== LONP1 Lon protease homolog, mitochondrial in Felis catus ==

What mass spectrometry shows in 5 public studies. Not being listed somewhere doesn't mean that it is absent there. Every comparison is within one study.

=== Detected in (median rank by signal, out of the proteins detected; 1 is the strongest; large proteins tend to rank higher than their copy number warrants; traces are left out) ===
renal cortex: #260 of 2600 (1 study)
oocytes: #310 of 3200 (1 study)
renal medulla: #330 of 2400 (1 study)
heart: #290 of 530 (1 study)
brain: #530 of 1300 (1 study)
skeletal muscle: #1300 of 2100 (1 study)